# Homo sapiens MGAT5 – Alpha-1,6-mannosylglycoprotein 6-beta-N-acetylglucosaminyltransferase A [Q09328]

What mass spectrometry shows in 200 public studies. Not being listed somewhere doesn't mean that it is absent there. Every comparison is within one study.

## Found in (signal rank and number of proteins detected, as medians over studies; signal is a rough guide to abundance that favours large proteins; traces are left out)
- MRC-5 cells [no. 1100 of 5900 (1 study)]
- aqueous humor [no. 670 of 1500 (2 studies, 390 to 950)]
- MRC-5 cells (Homo sapiens with Simian adenovirus Y25 with Severe acute respiratory syndrome coronavirus 2) [no. 1300 of 5900 (1 study)]
- OVCAR-8 cells [no. 1400 of 6000 (1 study)]
- cerebrospinal fluid [no. 720 of 1200 (3 studies, 680 to 1100)]
- amniotic fluid [no. 860 of 1800 (1 study)]
- urine [no. 1300 of 2300 (4 studies, 930 to 1700)]
- tear fluid [no. 1400 of 2400 (3 studies, 1100 to 2100)]
- patient-derived tumoroids [no. 2400 of 6600 (1 study)]
- OCI-Ly1 cells [no. 2700 of 7900 (1 study)]
- SW1463 cells [no. 2900 of 8600 (1 study)]
- 143B cells [no. 2200 of 4500 (1 study)]
- D283 Med cells [no. 3200 of 9600 (1 study)]
- HT-29 cells [no. 3100 of 9100 (3 studies, 1600 to 5700)]
- UPMM3 cells [no. 1900 of 3200 (1 study)]
- PC-3 cells [no. 2500 of 5800 (2 studies, 1800 to 3200)]
- KM12L4a cells [no. 2600 of 5600 (1 study)]
- blood neutrophils [no. 2200 of 3900 (2 studies, 1400 to 3000)]
- mesenchymal stem cells [no. 2800 of 6300 (1 study)]
- KM12 cells [no. 2600 of 5500 (2 studies, 2400 to 2800)]
- UPMM2 cells [no. 1900 of 3000 (1 study)]
- cancer-associated fibroblasts [no. 3100 of 6700 (2 studies, 2000 to 4300)]
- colorectal cancer organoids [no. 3000 of 6200 (3 studies, 1700 to 3200)]
- RKO cells [no. 3200 of 7000 (1 study)]
- blood platelets [no. 2500 of 4100 (1 study)]
- fibroblasts (Homo sapiens with Human betaherpesvirus 5) [no. 3300 of 6900 (1 study)]
- SW480 cells [no. 3400 of 7400 (6 studies, 2800 to 4200)]
- cancer cell lines [no. 3200 of 6600 (1 study)]
- tumor pericytes [no. 3000 of 5600 (1 study)]
- SK-MEL-28 cells [no. 4200 of 11000 (1 study)]
- pheochromocytoma cells [no. 2400 of 3600 (1 study)]
- iPSC-derived astrocytes [no. 2900 of 5200 (1 study)]
- JJN-3 cells [no. 3800 of 8400 (1 study)]
- iPSC-derived cardioids [no. 2800 of 4600 (1 study)]
- peripheral blood mononuclear cells [no. 3300 of 6300 (1 study)]
- placenta barrier model [no. 3500 of 7000 (1 study)]
- HT-1080 cells [no. 3900 of 8500 (2 studies, 3800 to 4100)]
- MCF7 and T47D cells [no. 3700 of 7400 (1 study)]
- CD4+ T cells [no. 3800 of 7700 (1 study)]
- HepG2 cells [no. 4100 of 8200 (5 studies, 3300 to 5300)]
- bladder cancer cell lines [no. 3100 of 4900 (1 study)]
- iPSC-derived dopaminergic neurons [no. 4200 of 8800 (1 study)]
- Huh7 cells [no. 4600 of 9800 (3 studies, 3400 to 6100)]
- NCI-H929 cells [no. 4300 of 8500 (1 study)]
- COR-L24 cells [no. 4400 of 8500 (1 study)]
- WM239A cells [no. 4000 of 7200 (1 study)]
- KYSE-270 cells [no. 4400 of 8300 (1 study)]
- colon organoids [no. 4200 of 7500 (1 study)]
- KM12C cells [no. 4000 of 6800 (1 study)]
- iPSC-derived cardiomyocytes [no. 3700 of 6000 (1 study)]
- HFFF-TERT fibroblasts (Homo sapiens with Human betaherpesvirus 5) [no. 4300 of 7800 (1 study)]
- LNCaP cells [no. 3900 of 6400 (2 studies, 3600 to 4200)]
- jejunal enteroids [no. 4000 of 6700 (1 study)]
- prostate cancer cells [no. 4500 of 8400 (2 studies, 4100 to 4900)]
- U2OS cells [no. 4100 of 6700 (3 studies, 2600 to 4600)]
- fibroblasts [no. 4200 of 7200 (2 studies, 3900 to 4500)]
- Calu-3 cells [no. 4300 of 7400 (1 study)]
- LS180 cells [no. 5200 of 11000 (1 study)]
- MCF-7 cells [no. 4400 of 7600 (8 studies, middle half 3900 to 4900)]
- OV231 cells [no. 4200 of 7200 (1 study)]
- LNCaP AI cells [no. 4100 of 6700 (1 study)]
- TIG-3 cells [no. 4100 of 6700 (1 study)]
- SW620 cells [no. 4200 of 6800 (3 studies, 3500 to 4400)]
- MEL202 R625G-DEG cells [no. 4500 of 7900 (1 study)]
- TT cells [no. 4600 of 8100 (1 study)]
- SU.86.86 cells [no. 4600 of 7900 (1 study)]
- MM.1S cells [no. 4500 of 7600 (2 studies, 4300 to 4700)]
- A549 cells [no. 4600 of 7700 (2 studies, 4000 to 5100)]
- dermal microvascular endothelial cells [no. 4200 of 6500 (1 study)]
- LS174T cells [no. 4000 of 6000 (1 study)]
- induced hepatocytes [no. 4000 of 5900 (1 study)]
- HFFF2 cells (Homo sapiens with Human betaherpesvirus 5) [no. 4300 of 6800 (1 study)]
- 1BR3-hTERT cells [no. 4500 of 7400 (1 study)]
- KM12SM cells [no. 4300 of 6700 (1 study)]
- gastric cancer cell lines [no. 4600 of 7500 (1 study)]
- prostate cancer organoids [no. 4500 of 7100 (1 study)]
- MAST109 cells [no. 5000 of 8700 (1 study)]
- Merkel cell carcinoma xenograft tumor (Homo sapiens with Mus musculus) [no. 5500 of 11000 (1 study)]
- SH-SY5Y cells [no. 5100 of 9000 (6 studies, 4100 to 6100)]
- NB1 cells [no. 4400 of 6700 (1 study)]
- colorectal tumor [no. 5000 of 8000 (2 studies, 3800 to 6100)]
- bone marrow mesenchymal stem cells [no. 4600 of 7100 (1 study)]
- SNU-C5 cells [no. 5000 of 8000 (1 study)]
- HEK293 cells [no. 4800 of 7500 (3 studies, 1900 to 6800)]
- embryoid bodies [no. 4800 of 7200 (1 study)]
- foreskin fibroblasts [no. 4800 of 7200 (1 study)]
- Calu-3 cells (Homo sapiens with Severe acute respiratory syndrome coronavirus 2) [no. 4900 of 7400 (1 study)]
- SNU-C5 cells (Homo sapiens with Escherichia coli) [no. 5400 of 9100 (1 study)]
- Jurkat cells [no. 5000 of 7700 (1 study)]
- giant cell tumor of bone cells [no. 4800 of 7000 (1 study)]
- lung endothelial cells [no. 5300 of 8500 (1 study)]
- DLD-1 cells [no. 5000 of 7800 (4 studies, 1500 to 6600)]
- IMR-90 cells [no. 5000 of 7500 (1 study)]
- BT-20 cells [no. 5200 of 8100 (1 study)]
- head and neck squamous cell carcinoma tumor [no. 5500 of 9200 (1 study)]
- endothelial colony forming cells [no. 5300 of 8300 (1 study)]
- U937 cells [no. 5000 of 7300 (1 study)]
- RC-K8 cells [no. 5200 of 7800 (1 study)]
- brain endothelial cells [no. 5400 of 8500 (1 study)]
- iPSC-derived macrophages [no. 5700 of 9100 (1 study)]
- kidney endothelial cells [no. 5500 of 8500 (1 study)]
- liver endothelial cells [no. 5600 of 8400 (1 study)]
- HEK293T cells [no. 5400 of 7800 (1 study)]
- A549 cells (Homo sapiens with Influenza A virus) [no. 5800 of 8600 (1 study)]
- KCNR cells [no. 5800 of 8700 (1 study)]
- lentoid bodies [no. 5900 of 8700 (1 study)]
- 1321N1 cells [no. 6600 of 11000 (1 study)]
- MIA PaCa-2 cells [no. 6000 of 8600 (1 study)]
- HCT116 cells [no. 7300 of 11000 (1 study)]

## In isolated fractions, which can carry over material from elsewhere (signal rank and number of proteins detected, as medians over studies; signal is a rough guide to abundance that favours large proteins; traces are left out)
- HEK293T cells, culture medium [no. 140 of 1600 (1 study)]
- iPSC-derived astrocytes, culture medium [no. 230 of 3100 (1 study)]
- HBEC34-KT cells, culture medium [no. 370 of 5000 (1 study)]
- HEK293 cells, culture medium [no. 320 of 2500 (1 study)]
- colorectal cancer organoids, culture medium [no. 390 of 3700 (1 study)]
- cerebral organoids, extracellular vesicles [no. 260 of 1300 (1 study)]
- H522 cells, culture medium [no. 280 of 1300 (1 study)]
- MIA PaCa-2 cells, culture medium [no. 360 of 1900 (2 studies, 140 to 590)]
- PANC-1 cells, culture medium [no. 300 of 1200 (1 study)]
- iPSC-derived cardiomyocytes, culture medium [no. 340 of 1500 (1 study)]
- cardiac progenitor cells, extracellular vesicles [no. 300 of 1100 (1 study)]
- RKO cells, culture medium [no. 440 of 2200 (1 study)]
- KM12L4a cells, culture medium [no. 490 of 2700 (1 study)]
- cancer-associated fibroblasts, culture medium [no. 620 of 4100 (1 study)]
- MCF-7 cells, extracellular vesicles [no. 460 of 2000 (1 study)]
- brain microvascular endothelial cells, extracellular vesicles [no. 590 of 2900 (1 study)]
- WI-26 fibroblasts, culture medium [no. 510 of 2000 (1 study)]
- pancreatic cancer cell lines, culture medium [no. 760 of 4100 (1 study)]
- mesenchymal stromal cells, extracellular vesicles [no. 570 of 2200 (1 study)]
- HCT116 cells, culture medium [no. 620 of 2500 (1 study)]
- SW480 cells, culture medium [no. 910 of 5100 (1 study)]
- plasma cells, cell surface [no. 800 of 3500 (1 study)]
- HEK293T cells, extracellular vesicles [no. 690 of 2500 (1 study)]
- colorectal cancer cell lines, culture medium [no. 890 of 4100 (1 study)]
- lung cancer cell lines, culture medium [no. 1000 of 4100 (1 study)]
- metastatic melanoma tissue, extracellular vesicles [no. 1500 of 6000 (1 study)]

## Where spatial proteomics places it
- Golgi apparatus [MRC-5 cells, fibroblasts, U2OS cells]
- Golgi apparatus, including endosome and lysosome [HCC827 cells, MCF7 cells, NCI-H322 cells, U251 cells]
- golgi apparatus [Flp-In 293 cells, HEK293 cells]

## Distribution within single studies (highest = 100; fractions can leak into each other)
- large intestine cancer cell lines 100, biliary tract cancer cell lines 97, prostate cancer cell lines 79, skin cancer cell lines 65, down to bone cancer cell lines 32
- MCF7 cells 100, LCC2 cells 97, HCC1569 cells 76, SK-BR-3 cells 70, down to HCC70 cells 57
- MCF7 cells 100, T47D cells 67, BT-20 cells 66, HCC1143 cells 57, down to MDA-MB-157 cells 42
- HT-29 cells 100, RKO cells 90, induced pluripotent stem cells 43
- COG-LL-317 cells 100, MOLT-16 cells 99, RCH-ACV cells 98, HPB-ALL cells 94, down to REH cells 36
- fractions of MDA-MB-231 cells: motile vesicles 100, large extracellular vesicles 62, blebbisomes 39, small extracellular vesicles 23

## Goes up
- extracellular vesicles isolated from human amniotic fluid | term vs second trimester gestation | 1.8× (n=6)
- extracellular vesicles isolated from the interstitium of human colon tissue | colon tumour vs non-tumour mucosa | 3.6× (n=10)
- colon tissue from colorectal cancer patients | colorectal cancer tumor vs adjacent normal tissue | 2.8× (n=45)
- newly synthesized secreted proteins in culture medium of patient-derived colon organoids | microsatellite stable colorectal cancer vs healthy colon | 6.9× (n=3)
- colorectal carcinoma tissue vs colorectal adenoma tissue | colorectal cancer vs adenoma | 2× (n=30)
- 10-week cortical organoids differentiated from human induced pluripotent stem cells vs human induced pluripotent stem cells (UCLiOO017-A-1 line) | cortical organoids (BrainPhys medium) vs undifferentiated iPSCs | 2.1× (n=3)
- cultured human cells | covalent PIN1 inhibitor CL41 vs DMSO | 1.6× (n=2)
- cultured human cells | covalent PIN1 inhibitor CL71 vs DMSO | 1.4× (n=2)
- serum-free conditioned medium (secretome) of human DLD1 colorectal cancer cells | TXNIP knockout vs non-targeting control | 1.4× (n=3)
- human HEK293T cells | chronic heat stress 39 °C for 4 days vs 37 °C, wild type | 1.7× (n=3)
- human HEK293T cells | DMAC1 knockout vs wild type | 1.6× (n=3)
- human HEK293T cells | NDUFA8 knockout vs wild type | 1.8× (n=3)
- human HEK293T cells | NDUFAF4 knockout vs wild type | 1.7× (n=3)
- human HEK293T cells | NDUFB3 knockout vs wild type | 1.8× (n=3)
- human HEK293T cells | NDUFB10 knockout vs wild type | 1.8× (n=3)
- cell surface of human HF-TERT fibroblasts infected with HCMV for 72 h | HCMV lacking UL148 and UL148D vs wild-type HCMV | 1.9× (n=2)
- human HT-1080 fibrosarcoma cells | RSL3 vs vehicle (DMSO) | 1.5× (n=3)
- proliferative early-passage human IMR90 lung fibroblasts | DMAG-17 (3 days) vs untreated | 1.9× (n=3)
- induced hepatocytes differentiated from human iPSCs in culture vs human induced pluripotent stem cells | induced hepatocytes vs iPSCs, both control | 2.8× (n=5)
- human hiPSC-derived Ngn2-induced neurons vs human hiPSCs | Ngn2-induced neurons (18 days) vs hiPSCs | 3.6× (n=2)
- H9 human embryonic stem cells differentiating into induced neurons by NGN2 induction | day 1 vs day 0 of neuronal differentiation | 1.7× (n=2)
- H9 human embryonic stem cells differentiating into induced neurons by NGN2 induction | day 2 vs day 0 of neuronal differentiation | 1.4× (n=2)
- human Ff-I01 iPSCs differentiated into hepatocyte-like cells in 2D culture | day 7 of differentiation vs day 0 iPSCs | 5× (n=3)
- human Ff-I01 iPSCs differentiated into hepatocyte-like cells in 2D culture | day 9 of differentiation vs day 0 iPSCs | 8.5× (n=3)
- human Ff-I01 iPSCs differentiated into hepatocyte-like cells in 2D culture | day 11 of differentiation vs day 0 iPSCs | 11× (n=3)
- human Ff-I01 iPSCs differentiated into hepatocyte-like cells in 2D culture | day 13 of differentiation vs day 0 iPSCs | 15× (n=3); this study has 2 more such comparisons
- human LNCaP prostate cancer cells vs human RWPE-1 benign prostate epithelial cells | LNCaP prostate cancer cells vs benign RWPE-1 cells, both in MEM | 3.2× (n=3)
- human LNCaP cells | compound T (48 h) vs DMSO | 1.6× (n=3)
- membrane proteins from human lung adenocarcinoma cell lines | CL1-5 cell line vs CL1-0 cell line | quantified only in CL1-5 (n=3)
- human MCF7 breast cancer cells | long-term estrogen-deprived (LTED) vs parental, both serum-starved and unstimulated | 1.6× (n=3)
- human MDA-MB-231 triple-negative breast cancer cells | cisplatin-resistant vs cisplatin-sensitive | 1.8× (n=3)
- human MM.1S multiple myeloma cells | E14 (1 µM, 18 h) vs DMSO | 1.6× (n=4)
- human OMM2.5 uveal melanoma cells expressing Cas9 with a doxycycline-inducible CDS2 sgRNA | doxycycline-induced CDS2 knockout vs DMSO vehicle | 1.4× (n=3)
- human PC3 prostate cancer cells vs human RWPE-1 benign prostate epithelial cells | PC3 prostate cancer cells vs benign RWPE-1 cells, both in MEM | 2.5× (n=3)
- laser-microdissected cells from formalin-fixed prostate tissue of a patient with signet ring cell carcinoma | signet ring carcinoma cells vs non-cancerous epithelial cells | 3.6× (n=3)
- in vitro differentiated human SGBS adipocytes | 10 µM TBBPA vs DMSO (8 days) | 1.7× (n=4)
- in vitro differentiated human SGBS adipocytes | 10 µM TCBPA vs DMSO (8 days) | 1.8× (n=4)
- human SH-SY5Y neuroblastoma cells | differentiated vs undifferentiated, wild type | 2× (n=3)
- human SH-SY5Y neuroblastoma cells | retinoic acid in 10% FBS for 6 days vs undifferentiated | 5.7× (n=3)
- human SH-SY5Y neuroblastoma cells | retinoic acid then retinoic acid plus TPA in 10% FBS for 6 days vs undifferentiated | 2.2× (n=3)
- human SH-SY5Y neuroblastoma cells | retinoic acid in 3% FBS for 6 days vs undifferentiated | 7.2× (n=3)
- human SU-DHL-6 diffuse large B cell lymphoma cells | EZH2 inhibitor vs DMSO | 1.8× (n=4)
- human SU-DHL-6 diffuse large B cell lymphoma cells | DOT1L inhibitor plus EZH2 inhibitor vs DMSO | 1.7× (n=4)
- human U937 promonocytic cells | DON vs untreated | 1.3× (n=3)
- human U937 promonocytic cells | DON plus prostratin vs untreated | 1.5× (n=3)

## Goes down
- human A431 epidermoid carcinoma cells | gefitinib (48 h) vs untreated, both with control siRNA | 1.4× (n=3)
- high-abundance-protein-depleted serum from adult humans | COVID-19 patients vs healthy controls | 1.3× (n=7)
- cultured human brain endothelial cells | interferon gamma vs untreated | 2.2× (n=3)
- human Calu-3 cells | SARS-CoV-2 infection (24 h) vs mock | 1.8× (n=3)
- human Calu-3 lung adenocarcinoma cells | alpha variant SARS-CoV-2 (3 days) vs not infected | 1.3× (n=3)
- cerebrospinal fluid from human patients | subarachnoid hemorrhage vs control | 1.9× (n=4)
- cultured human cells (FamC set) | Torin vs DMSO | 1.4× (n=4)
- human HEK293 cells | BI03058451 (1 µM, 24 h) vs DMSO | 1.7× (n=3)
- human HEK293 cells | cycloheximide (100 µg/ml, 24 h) vs DMSO | 1.7× (n=3)
- human HEK293 cells | CC-885 (1 µM, 24 h) vs DMSO | 1.6× (n=3)
- human Huh7.5 hepatoma cells transduced with lentivirus | dengue virus 2 infection vs mock, in empty-vector control cells | 4.4× (n=5)
- cultured human umbilical vein endothelial cells | interferon gamma vs untreated | 2.3× (n=3)
- human K029A melanoma cells | chronic BRAF-inhibitor resistant vs parental, both DMSO-treated | 1.3× (n=3)
- fresh-frozen tumour tissue from patients with liver or bile duct cancers | hepatocellular carcinoma vs intrahepatic cholangiocarcinoma on normal liver | 3.6× (n=6)
- human MCF7 breast cancer cells | tamoxifen-resistant (TAMR) vs parental, both serum-starved and unstimulated | 1.6× (n=3)
- in vitro polarized macrophages derived from blood monocytes of healthy donors | M1 polarization (LPS + IFN-gamma) vs M2 polarization (IL-4 + IL-13) | quantified only in M2 macrophages (n=3)
- human NB1 neuroblastoma cells | ALKAL2 with lorlatinib vs ALKAL2 alone, 24 h | 1.7× (n=2)
- human high-grade serous ovarian cancer cells | MEK inhibitor (72 h) vs DMSO | quantified only in DMSO (n=3)
- human PaTu-8902 pancreatic cancer cells | 5 uM brequinar (7 days) vs DMSO | 1.6× (n=3)
- human PaTu-8988T pancreatic cancer cells | 5 uM brequinar (24 h) vs DMSO | 1.3× (n=3)
- human ReNcell neural stem cells differentiated into neurons | day 3 vs day 0 of neuronal induction, 2D culture | 2.5× (n=2)
- human ReNcell neural stem cells differentiated into neurons | day 8 vs day 0 of neuronal induction, 2D culture | 1.8× (n=2)
- human ReNcell neural stem cells differentiated into neurons | day 3 vs day 0 of neuronal induction, 3D culture | 2.9× (n=2)
- human ReNcell neural stem cells differentiated into neurons | day 8 vs day 0 of neuronal induction, 3D culture | 1.8× (n=2)
- human ReNcell neural stem cells differentiated into neurons | day 18 vs day 0 of neuronal induction, 3D culture | 2.4× (n=2)
- human SH-SY5Y neuroblastoma cells | differentiation for 10 days vs undifferentiated, wild type | 1.7× (n=3)
- human SW620 colorectal adenocarcinoma cells vs human SW480 colorectal adenocarcinoma cells | SW620 vs SW480 cells | 1.4× (n=3)

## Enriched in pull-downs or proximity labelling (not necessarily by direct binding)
- human cerebrospinal fluid peptides in the flow-through of mixed-mode anion exchange glycopeptide enrichment | nanoparticle set A enrichment vs no nanoparticles | 6.3× (n=2)
- culture medium of human 293T cells | biotinylated glycoproteins vs non-biotinylated background, parental cells | quantified only in PAR secretome (n=4)
- culture medium of human 293T cells | biotinylated glycoproteins vs non-biotinylated background, TECPR2 mutant cells | quantified only in MUT secretome (n=4)
- streptavidin pull-downs of newly synthesized extracellular matrix proteins from human NCI-H358 lung carcinoma cells grown in decellularized rat lung scaffolds | Ac4GalNAz-labelled pull-down vs vehicle (DMSO) pull-down | quantified only in scaffold Ac4GalNAz (n=3)

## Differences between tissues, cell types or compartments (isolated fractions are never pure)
- Homo sapiens A549 cells | late vs early endosomes, infected without amphotericin B | 1.6× lower (n=3)
- Homo sapiens cardiac progenitor cells extracellular vesicles | P1 subpopulation vs unfractionated bulk sEVs | 2.8× lower (n=4)
- Homo sapiens cardiac progenitor cells extracellular vesicles | P2 subpopulation vs unfractionated bulk sEVs | 1.9× lower (n=4)
- Homo sapiens CD4+ T cells | membrane/organelle fraction vs cytosol, resting cells | 6.8× higher (n=3)
- Homo sapiens cerebrospinal fluid | extracellular vesicles vs input CSF | 12× higher (n=2, technical repeats)
- conditioned medium of human DiFi colorectal cancer cells | exomeres vs extracellular vesicle pellet, 2D culture | 7.2× higher (n=3)
- conditioned medium of human DiFi colorectal cancer cells | supermeres vs extracellular vesicle pellet, 2D culture | 8× higher (n=3)
- laser-microdissected epithelial cells from human fallopian tube lesions and high-grade serous carcinoma | FOXJ1-positive vs FOXJ1-negative epithelium | 2× higher (n=25)
- Homo sapiens | HT-29 cells vs iPSCs | 2.3× higher (n=3)
- extracellular vesicles from human MDA-MB-231 breast cancer cells | MoVes vs small EVs | 4.1× higher (n=3)
- Homo sapiens | ductal organoids vs exocrine tissue | 2.8× higher (n=2)
- Homo sapiens | RKO cells vs iPSCs | 2.1× higher (n=3)